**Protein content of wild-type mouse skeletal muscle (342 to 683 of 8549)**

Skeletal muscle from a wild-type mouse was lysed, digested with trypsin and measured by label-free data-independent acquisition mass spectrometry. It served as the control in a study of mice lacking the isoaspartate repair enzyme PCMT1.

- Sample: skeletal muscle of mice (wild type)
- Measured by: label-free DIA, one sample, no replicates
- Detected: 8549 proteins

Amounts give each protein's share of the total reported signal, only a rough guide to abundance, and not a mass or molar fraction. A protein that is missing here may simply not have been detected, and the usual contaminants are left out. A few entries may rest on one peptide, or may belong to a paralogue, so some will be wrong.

342. Non-selective voltage-gated ion channel VDAC3 (Vdac3)  0.042%
343. Proteasome subunit alpha type-5 (Psma5)  0.041%
344. Pleckstrin homology domain-containing family O member 1 (Plekho1)  0.041%
345. MICOS complex subunit Mic60 (Immt)  0.041%
346. Electron transfer flavoprotein subunit beta (Etfb)  0.041%
347. Large ribosomal subunit protein eL36 (Rpl36)  0.041%
348. Hsc70-interacting protein (St13)  0.041%
349. Glycogenin-1 (Gyg1)  0.041%
350. Large ribosomal subunit protein eL18 (Rpl18)  0.041%
351. Mitochondrial-processing peptidase subunit beta (Pmpcb)  0.041%
352. Cyclin-G-associated kinase (Gak)  0.041%
353. NADH dehydrogenase [ubiquinone] 1 alpha subcomplex subunit 12 (Ndufa12)  0.041%
354. Elongin-B (Elob)  0.041%
355. Proteasome subunit beta type-6 (Psmb6)  0.04%
356. Copper transport protein ATOX1 (Atox1)  0.04%
357. Cytochrome c oxidase subunit 6A2, mitochondrial (Cox6a2)  0.04%
358. NADH dehydrogenase [ubiquinone] iron-sulfur protein 5 (Ndufs5)  0.04%
359. NADH dehydrogenase [ubiquinone] 1 beta subcomplex subunit 8, mitochondrial (Ndufb8)  0.04%
360. DNA topoisomerase 2-binding protein 1 (Topbp1)  0.04%
361. Nucleosome assembly protein 1-like 4 (Nap1l4)  0.04%
362. Spectrin alpha chain, non-erythrocytic 1 (Sptan1)  0.04%
363. Serine/threonine-protein phosphatase 2A 65 kDa regulatory subunit A alpha isoform (Ppp2r1a)  0.04%
364. Profilin-2 (Pfn2)  0.04%
365. Large ribosomal subunit protein uL2 (Rpl8)  0.04%
366. Alpha-1-antitrypsin 1-1 (Serpina1a)  0.04%
367. Elongation factor 1-beta (Eef1b)  0.04%
368. NADH dehydrogenase [ubiquinone] 1 beta subcomplex subunit 3 (Ndufb3)  0.04%
369. NADH dehydrogenase [ubiquinone] 1 alpha subcomplex subunit 3 (Ndufa3)  0.039%
370. Small ribosomal subunit protein eS17 (Rps17)  0.039%
371. T-complex protein 1 subunit gamma (Cct3)  0.039%
372. Small ribosomal subunit protein eS21 (Rps21)  0.039%
373. Four and a half LIM domains protein 1 (Fhl1)  0.039%
374. Isocitrate dehydrogenase [NADP], mitochondrial (Idh2)  0.039%
375. Small ribosomal subunit protein uS8 (Rps15a)  0.039%
376. Ubiquitin-associated and SH3 domain-containing protein B (Ubash3b)  0.039%
377. Protein disulfide-isomerase A3 (Pdia3)  0.039%
378. Large ribosomal subunit protein eL32 (Rpl32)  0.039%
379. Nuclear receptor subfamily 1 group I member 3 (Nr1i3)  0.039%
380. Clathrin heavy chain 1 (Cltc)  0.039%
381. Rho-related GTP-binding protein RhoC (Rhoc)  0.038%
382. MICOS complex subunit Mic19 (Chchd3)  0.038%
383. Trimeric intracellular cation channel type A (Tmem38a)  0.038%
384. Rab GDP dissociation inhibitor beta (Gdi2)  0.038%
385. ATP synthase F(0) complex subunit j, mitochondrial (Atp5mj)  0.038%
386. Glutaredoxin-3 (Glrx3)  0.038%
387. Alpha-1-syntrophin (Snta1)  0.038%
388. Bifunctional phosphoribosylaminoimidazole carboxylase/phosphoribosylaminoimidazole succinocarboxamide synthetase (Paics)  0.037%
389. Puromycin-sensitive aminopeptidase (Npepps)  0.037%
390. Nuclear transport factor 2 (Nutf2)  0.037%
391. Voltage-dependent calcium channel gamma-1 subunit (Cacng1)  0.037%
392. Protein argonaute-2 (Ago2)  0.037%
393. 26S proteasome regulatory subunit 6A (Psmc3)  0.037%
394. S-formylglutathione hydrolase (Esd)  0.037%
395. Myomesin-1 (Myom1)  0.037%
396. Poly(rC)-binding protein 2 (Pcbp2)  0.037%
397. Carboxylesterase 1C (Ces1c)  0.037%
398. Large ribosomal subunit protein uL18 (Rpl5)  0.037%
399. Medium-chain specific acyl-CoA dehydrogenase, mitochondrial (Acadm)  0.037%
400. Centrosomal protein of 97 kDa (Cep97)  0.037%
401. Electron transfer flavoprotein-ubiquinone oxidoreductase, mitochondrial (Etfdh)  0.037%
402. Tubulin polymerization-promoting protein family member 3 (Tppp3)  0.036%
403. MICOS complex subunit Mic26 (Apoo)  0.036%
404. Large ribosomal subunit protein eL34 (Rpl34)  0.036%
405. NADH dehydrogenase [ubiquinone] flavoprotein 2, mitochondrial (Ndufv2)  0.036%
406. 14-3-3 protein gamma (Ywhag)  0.036%
407. ATP synthase F(0) complex subunit g, mitochondrial (Atp5mg)  0.036%
408. WD repeat-containing protein 1 (Wdr1)  0.036%
409. Aldehyde dehydrogenase, mitochondrial (Aldh2)  0.035%
410. T-complex protein 1 subunit alpha (Tcp1)  0.035%
411. Acyl-CoA-binding protein (Dbi)  0.035%
412. Very-long-chain enoyl-CoA reductase (Tecr)  0.035%
413. Rab proteins geranylgeranyltransferase component A 1 (Chm)  0.035%
414. Superoxide dismutase [Mn], mitochondrial (Sod2)  0.035%
415. Protein-arginine deiminase type-2 (Padi2)  0.035%
416. Aspartate--tRNA ligase, cytoplasmic (Dars1)  0.035%
417. T-complex protein 1 subunit epsilon (Cct5)  0.035%
418. NAD(P) transhydrogenase, mitochondrial (Nnt)  0.035%
419. Nascent polypeptide-associated complex subunit alpha, muscle-specific form (Naca)  0.035%
420. Large ribosomal subunit protein eL20 (Rpl18a)  0.035%
421. Isovaleryl-CoA dehydrogenase, mitochondrial (Ivd)  0.035%
422. Protein kinase C and casein kinase II substrate protein 3 (Pacsin3)  0.035%
423. Bleomycin hydrolase (Blmh)  0.035%
424. Plectin (Plec)  0.034%
425. GTP-binding nuclear protein Ran (Ran)  0.034%
426. Ryanodine receptor 1 (Ryr1)  0.034%
427. Peroxiredoxin-6 (Prdx6)  0.034%
428. 1-acyl-sn-glycerol-3-phosphate acyltransferase gamma (Agpat3)  0.034%
429. Apolipoprotein A-IV (Apoa4)  0.034%
430. Large ribosomal subunit protein eL21 (Rpl21)  0.033%
431. Methylmalonate-semialdehyde/malonate-semialdehyde dehydrogenase [acylating], mitochondrial (Aldh6a1)  0.033%
432. Mitogen-activated protein kinase kinase kinase kinase 3 (Map4k3)  0.033%
433. COP9 signalosome complex subunit 1 (Gps1)  0.033%
434. T-complex protein 1 subunit eta (Cct7)  0.033%
435. Phospholemman (Fxyd1)  0.033%
436. Serine/threonine-protein phosphatase PP1-beta catalytic subunit (Ppp1cb)  0.033%
437. Heat shock protein beta-2 (Hspb2)  0.033%
438. Endoplasmin (Hsp90b1)  0.033%
439. Peptidyl-prolyl cis-trans isomerase C (Ppic)  0.033%
440. Protein ATP1B4 (Atp1b4)  0.032%
441. Cytochrome b-c1 complex subunit 2, mitochondrial (Uqcrc2)  0.032%
442. Cytoplasmic dynein 1 heavy chain 1 (Dync1h1)  0.032%
443. Serine/arginine-rich splicing factor 3 (Srsf3)  0.032%
444. 3-hydroxyacyl-CoA dehydrogenase type-2 (Hsd17b10)  0.032%
445. Filamin-C (Flnc)  0.032%
446. Apoptosis inhibitor 5 (Api5)  0.032%
447. Histone H2A.Z (H2az1/H2az2)  0.031%
448. Small ubiquitin-related modifier 3 (Sumo3)  0.031%
449. Leucine-rich PPR motif-containing protein, mitochondrial (Lrpprc)  0.031%
450. 26S proteasome regulatory subunit 7 (Psmc2)  0.031%
451. Ras-related protein Rab-2A (Rab2a)  0.031%
452. Eukaryotic translation initiation factor 3 subunit G (Eif3g)  0.031%
453. Serine--tRNA ligase, cytoplasmic (Sars1)  0.031%
454. 6-phosphogluconolactonase (Pgls)  0.031%
455. Acidic leucine-rich nuclear phosphoprotein 32 family member A (Anp32a)  0.031%
456. 3-hydroxyisobutyrate dehydrogenase, mitochondrial (Hibadh)  0.031%
457. D-dopachrome decarboxylase (Ddt)  0.031%
458. Tropomyosin alpha-4 chain (Tpm4)  0.031%
459. Ras-related protein Rab-11B (Rab11b)  0.031%
460. Heat shock protein beta-1 (Hspb1)  0.031%
461. Protein S100-A9 (S100a9)  0.03%
462. Acyl-protein thioesterase 1 (Lypla1)  0.03%
463. Beta-2-glycoprotein 1 (Apoh)  0.03%
464. ADP-ribose glycohydrolase MACROD1 (Macrod1)  0.03%
465. Proteasome subunit alpha type-4 (Psma4)  0.03%
466. 116 kDa U5 small nuclear ribonucleoprotein component (Eftud2)  0.03%
467. Stromal interaction molecule 1 (Stim1)  0.03%
468. NADH dehydrogenase [ubiquinone] 1 beta subcomplex subunit 9 (Ndufb9)  0.03%
469. T-complex protein 1 subunit theta (Cct8)  0.03%
470. Synaptophysin-like protein 2 (Sypl2)  0.03%
471. Large ribosomal subunit protein eL6 (Rpl6)  0.03%
472. Phosphorylase b kinase regulatory subunit beta (Phkb)  0.03%
473. Phosphorylase b kinase regulatory subunit alpha, skeletal muscle isoform (Phka1)  0.03%
474. Carnitine O-palmitoyltransferase 2, mitochondrial (Cpt2)  0.03%
475. Mitochondrial pyruvate carrier 1 (Mpc1)  0.03%
476. NADH dehydrogenase [ubiquinone] 1 alpha subcomplex subunit 9, mitochondrial (Ndufa9)  0.029%
477. Alpha-sarcoglycan (Sgca)  0.029%
478. Y-box-binding protein 1 (Ybx1)  0.029%
479. Large ribosomal subunit protein uL14 (Rpl23)  0.029%
480. Protein S100-A11 (S100a11)  0.029%
481. Proteasome subunit alpha type-2 (Psma2)  0.029%
482. Transgelin-2 (Tagln2)  0.029%
483. Alpha-ketoglutarate dehydrogenase component 4 (Kgd4)  0.029%
484. Protein CutA (Cuta)  0.029%
485. Collagen alpha-1(XIV) chain (Col14a1)  0.029%
486. 26S proteasome non-ATPase regulatory subunit 11 (Psmd11)  0.029%
487. Centrosomal protein of 131 kDa (Cep131)  0.029%
488. Very long-chain specific acyl-CoA dehydrogenase, mitochondrial (Acadvl)  0.029%
489. Heat shock protein beta-6 (Hspb6)  0.028%
490. 26S proteasome regulatory subunit 10B (Psmc6)  0.028%
491. Succinyl-CoA:3-ketoacid coenzyme A transferase 1, mitochondrial (Oxct1)  0.028%
492. Carnitine O-palmitoyltransferase 1, muscle isoform (Cpt1b)  0.028%
493. Large ribosomal subunit protein eL19 (Rpl19)  0.028%
494. Perilipin-4 (Plin4)  0.028%
495. Cytochrome c oxidase subunit 6A1, mitochondrial (Cox6a1)  0.028%
496. Microtubule-associated protein 4 (Map4)  0.028%
497. Obg-like ATPase 1 (Ola1)  0.028%
498. Sperm flagellar protein 2 (Spef2)  0.028%
499. Mitochondrial carnitine/acylcarnitine carrier protein (Slc25a20)  0.028%
500. Dual specificity protein phosphatase 3 (Dusp3)  0.028%
501. Calcium/calmodulin-dependent protein kinase type II subunit gamma (Camk2g)  0.028%
502. RNA-binding protein FXR1 (Fxr1)  0.027%
503. Small ribosomal subunit protein eS26 (Rps26)  0.027%
504. Cytosol aminopeptidase (Lap3)  0.027%
505. Asparagine--tRNA ligase, cytoplasmic (Nars1)  0.027%
506. Eukaryotic translation initiation factor 2 subunit 2 (Eif2s2)  0.027%
507. Calcium/calmodulin-dependent protein kinase type II subunit delta (Camk2d)  0.027%
508. Calcium-binding protein 39 (Cab39)  0.027%
509. GMP reductase 1 (Gmpr)  0.027%
510. Large ribosomal subunit protein eL27 (Rpl27)  0.027%
511. Keratocan (Kera)  0.027%
512. Heat shock 70 kDa protein 4 (Hspa4)  0.027%
513. cAMP-dependent protein kinase inhibitor alpha (Pkia)  0.027%
514. NADH dehydrogenase [ubiquinone] 1 alpha subcomplex subunit 8 (Ndufa8)  0.027%
515. Biglycan (Bgn)  0.027%
516. Ras GTPase-activating protein-binding protein 1 (G3bp1)  0.027%
517. Acetyl-CoA acetyltransferase, mitochondrial (Acat1)  0.027%
518. Glutamyl-tRNA(Gln) amidotransferase subunit C, mitochondrial (Gatc)  0.027%
519. Proliferation-associated protein 2G4 (Pa2g4)  0.027%
520. Cadherin-13 (Cdh13)  0.027%
521. Cathepsin D (Ctsd)  0.026%
522. Heterogeneous nuclear ribonucleoprotein U (Hnrnpu)  0.026%
523. Smoothelin-like protein 1 (Smtnl1)  0.026%
524. Monocarboxylate transporter 4 (Slc16a3)  0.026%
525. Apoptosis-inducing factor 1, mitochondrial (Aifm1)  0.026%
526. Myozenin-2 (Myoz2)  0.026%
527. NADH-ubiquinone oxidoreductase chain 5 (Mtnd5)  0.026%
528. Calpain small subunit 1 (Capns1)  0.026%
529. Calsequestrin-2 (Casq2)  0.026%
530. Fatty acid-binding protein 5 (Fabp5)  0.026%
531. 26S proteasome non-ATPase regulatory subunit 1 (Psmd1)  0.026%
532. NADPH-dependent 3-demethoxyubiquinone 3-hydroxylase, mitochondrial (Coq7)  0.026%
533. Serine protease inhibitor A3K (Serpina3k)  0.026%
534. NADH-ubiquinone oxidoreductase chain 3 (mt-Nd3)  0.026%
535. Tubulin alpha chain-like 3 (Tubal3)  0.026%
536. Dehydrogenase/reductase SDR family member 7C (Dhrs7c)  0.025%
537. Heterogeneous nuclear ribonucleoprotein Q (Syncrip)  0.025%
538. cAMP-dependent protein kinase type I-alpha regulatory subunit (Prkar1a)  0.025%
539. Dynamin-1-like protein (Dnm1l)  0.025%
540. Glutaredoxin-1 (Glrx)  0.025%
541. Eukaryotic translation initiation factor 3 subunit I (Eif3i)  0.025%
542. Mannose-6-phosphate isomerase (Mpi)  0.025%
543. Protein disulfide-isomerase A6 (Pdia6)  0.025%
544. NADH dehydrogenase [ubiquinone] 1 alpha subcomplex subunit 7 (Ndufa7)  0.025%
545. Synaptopodin 2-like protein (Synpo2l)  0.025%
546. Heterogeneous nuclear ribonucleoprotein D0 (Hnrnpd)  0.025%
547. Complement component 1 Q subcomponent-binding protein, mitochondrial (C1qbp)  0.025%
548. Ubiquitin-conjugating enzyme E2 variant 1 (Ube2v1)  0.025%
549. Hepatoma-derived growth factor (Hdgf)  0.025%
550. High mobility group protein B1 (Hmgb1)  0.025%
551. Probable ATP-dependent RNA helicase DDX17 (Ddx17)  0.025%
552. NADH dehydrogenase [ubiquinone] 1 beta subcomplex subunit 2, mitochondrial (Ndufb2)  0.025%
553. Small ribosomal subunit protein eS10 (Rps10)  0.025%
554. EH domain-containing protein 4 (Ehd4)  0.025%
555. Carboxylesterase 1D (Ces1d)  0.025%
556. Prostaglandin E synthase 3 (Ptges3)  0.025%
557. Protein S100-A8 (S100a8)  0.024%
558. Pre-B-cell leukemia transcription factor-interacting protein 1 (Pbxip1)  0.024%
559. Annexin A11 (Anxa11)  0.024%
560. ATP-dependent RNA helicase DDX3X (Ddx3x)  0.024%
561. Starch-binding domain-containing protein 1 (Stbd1)  0.024%
562. Large ribosomal subunit protein eL33 (Rpl35a)  0.024%
563. Glycogen [starch] synthase, liver (Gys2)  0.024%
564. Amphiphysin (Amph)  0.024%
565. Tripartite motif-containing protein 54 (Trim54)  0.024%
566. Heterogeneous nuclear ribonucleoprotein K (Hnrnpk)  0.024%
567. Histone H1.1 (H1-1)  0.024%
568. Heterogeneous nuclear ribonucleoprotein M (Hnrnpm)  0.024%
569. Malectin (Mlec)  0.024%
570. Mitofusin-1 (Mfn1)  0.024%
571. Protein S100-A6 (S100a6)  0.024%
572. Transketolase (Tkt)  0.024%
573. Acyl-coenzyme A thioesterase 13 (Acot13)  0.023%
574. Fat storage-inducing transmembrane protein 1 (Fitm1)  0.023%
575. Proteasome activator complex subunit 1 (Psme1)  0.023%
576. Sorting and assembly machinery component 50 homolog (Samm50)  0.023%
577. BAG family molecular chaperone regulator 3 (Bag3)  0.023%
578. Glutathione S-transferase Mu 3 (Gstm3)  0.023%
579. 26S proteasome non-ATPase regulatory subunit 13 (Psmd13)  0.023%
580. Ubiquitin-conjugating enzyme E2 D3 (Ube2d3)  0.023%
581. Moesin (Msn)  0.023%
582. Elongin-C (Eloc)  0.023%
583. Adenosylhomocysteinase (Ahcy)  0.023%
584. Small ribosomal subunit protein eS27-like (Rps27l)  0.023%
585. NADH-cytochrome b5 reductase 1 (Cyb5r1)  0.023%
586. Calnexin (Canx)  0.023%
587. 26S proteasome regulatory subunit 4 (Psmc1)  0.023%
588. Proteasome subunit alpha type-3 (Psma3)  0.023%
589. Spermine synthase (Sms)  0.023%
590. Dolichyl-diphosphooligosaccharide--protein glycosyltransferase 48 kDa subunit (Ddost)  0.023%
591. Serine/threonine-protein phosphatase 2B catalytic subunit beta isoform (Ppp3cb)  0.023%
592. Receptor expression-enhancing protein 5 (Reep5)  0.023%
593. NADH dehydrogenase [ubiquinone] 1 alpha subcomplex subunit 13 (Ndufa13)  0.023%
594. Vacuolar protein sorting-associated protein 35 (Vps35)  0.023%
595. Prolyl endopeptidase (Prep)  0.023%
596. Ubiquitin-like protein NEDD8 (Nedd8)  0.023%
597. Reticulon-3 (Rtn3)  0.023%
598. Integrin beta-1 (Itgb1)  0.023%
599. Importin-5 (Ipo5)  0.022%
600. Dystrophin (Dmd)  0.022%
601. Cytochrome c oxidase subunit 7C, mitochondrial (Cox7c)  0.022%
602. 3-mercaptopyruvate sulfurtransferase (Mpst)  0.022%
603. Adenosine kinase (Adk)  0.022%
604. CDGSH iron-sulfur domain-containing protein 1 (Cisd1)  0.022%
605. Collagen alpha-1(XV) chain (Col15a1)  0.022%
606. Proteasome subunit alpha type-7 (Psma7)  0.022%
607. Ubiquitin-conjugating enzyme E2 D2B (Ube2d2b)  0.022%
608. Fructose-1,6-bisphosphatase isozyme 2 (Fbp2)  0.022%
609. 26S proteasome non-ATPase regulatory subunit 3 (Psmd3)  0.022%
610. Fibrinogen beta chain (Fgb)  0.022%
611. Small muscular protein (Smpx)  0.022%
612. Lactoylglutathione lyase (Glo1)  0.022%
613. Fermitin family homolog 2 (Fermt2)  0.022%
614. Lamin-B1 (Lmnb1)  0.022%
615. Serine/arginine-rich splicing factor 7 (Srsf7)  0.022%
616. Bifunctional glutamate/proline--tRNA ligase (Eprs1)  0.021%
617. Protein unc-45 homolog B (Unc45b)  0.021%
618. Plastin-2 (Lcp1)  0.021%
619. Dystroglycan 1 (Dag1)  0.021%
620. Proteasome subunit alpha type-6 (Psma6)  0.021%
621. Hematopoietic progenitor cell antigen CD34 (Cd34)  0.021%
622. Mitochondrial carrier homolog 2 (Mtch2)  0.021%
623. Kelch domain-containing protein 2 (Klhdc2)  0.021%
624. Tubulin polyglutamylase complex subunit 1 (Tpgs1)  0.021%
625. 26S proteasome non-ATPase regulatory subunit 6 (Psmd6)  0.021%
626. Synaptic vesicle membrane protein VAT-1 homolog (Vat1)  0.021%
627. Cytochrome c oxidase subunit 3 (mt-Co3)  0.021%
628. Calumenin (Calu)  0.021%
629. RNA-splicing ligase RtcB homolog (Rtcb)  0.021%
630. Pregnancy zone protein (Pzp)  0.021%
631. Protein phosphatase 3 catalytic subunit alpha (Ppp3ca)  0.021%
632. Neudesin (Nenf)  0.021%
633. Asporin (Aspn)  0.021%
634. Aspartyl aminopeptidase (Dnpep)  0.021%
635. All-trans-retinol dehydrogenase [NAD(+)] ADH7 (Adh7)  0.021%
636. Parathymosin (Ptms)  0.021%
637. ATP-dependent RNA helicase DDX39A (Ddx39a)  0.021%
638. Coiled-coil-helix-coiled-coil-helix domain-containing protein 2 (Chchd2)  0.021%
639. Guanine nucleotide-binding protein G(I)/G(S)/G(T) subunit beta-2 (Gnb2)  0.021%
640. T-complex protein 1 subunit beta (Cct2)  0.021%
641. Alpha-actinin-3 (Actn3)  0.021%
642. 26S proteasome non-ATPase regulatory subunit 7 (Psmd7)  0.021%
643. Ubiquitin-conjugating enzyme E2 K (Ube2k)  0.021%
644. 26S proteasome non-ATPase regulatory subunit 12 (Psmd12)  0.021%
645. Talin-1 (Tln1)  0.021%
646. Mitochondrial import inner membrane translocase subunit TIM44 (Timm44)  0.021%
647. Dynein light chain 2, cytoplasmic (Dynll2)  0.021%
648. Glutathione S-transferase Mu 5 (Gstm5)  0.02%
649. Translocon-associated protein subunit alpha (Ssr1)  0.02%
650. Microtubule-associated protein RP/EB family member 1 (Mapre1)  0.02%
651. Small COPII coat GTPase SAR1A (Sar1a)  0.02%
652. Eukaryotic translation initiation factor 2 subunit 1 (Eif2s1)  0.02%
653. Regulator of microtubule dynamics protein 1 (Rmdn1)  0.02%
654. Creatine kinase B-type (Ckb)  0.02%
655. Ras-related protein Rap-1A (Rap1a)  0.02%
656. Thymosin beta-10 (Tmsb10)  0.02%
657. Phospholipid hydroperoxide glutathione peroxidase GPX4 (Gpx4)  0.02%
658. Mitogen-activated protein kinase 1 (Mapk1)  0.02%
659. 26S proteasome non-ATPase regulatory subunit 2 (Psmd2)  0.02%
660. Eukaryotic translation initiation factor 4 gamma 1 (Eif4g1)  0.02%
661. Protein S100-A10 (S100a10)  0.02%
662. Atypical kinase COQ8A, mitochondrial (Coq8a)  0.02%
663. Calpain-1 catalytic subunit (Capn1)  0.02%
664. Eukaryotic translation initiation factor 4H (Eif4h)  0.02%
665. Oxidation resistance protein 1 (Oxr1)  0.02%
666. Pyridoxal phosphate homeostasis protein (Plpbp)  0.02%
667. T-complex protein 1 subunit delta (Cct4)  0.02%
668. Heterogeneous nuclear ribonucleoproteins C1/C2 (Hnrnpc)  0.02%
669. Mitochondrial proton/calcium exchanger protein (Letm1)  0.02%
670. Ferritin heavy chain (Fth1)  0.02%
671. Protein transport protein Sec61 subunit gamma (Sec61g)  0.02%
672. SPRY domain-containing protein 4 (Spryd4)  0.02%
673. Large ribosomal subunit protein uL16 (Rpl10)  0.02%
674. Histone-binding protein RBBP7 (Rbbp7)  0.02%
675. S-adenosylmethionine synthase isoform type-2 (Mat2a)  0.02%
676. Protein zyg-11 homolog B (Zyg11b)  0.02%
677. 14-3-3 protein theta (Ywhaq)  0.02%
678. Collagen alpha-1(VI) chain (Col6a1)  0.02%
679. Transmembrane protein 65 (Tmem65)  0.02%
680. RNA-binding protein FXR2 (Fxr2)  0.019%
681. Adenylate kinase 2, mitochondrial (Ak2)  0.019%
682. Glutamate dehydrogenase 1, mitochondrial (Glud1)  0.019%
683. Alpha-1-antitrypsin 1-2 (Serpina1b)  0.019%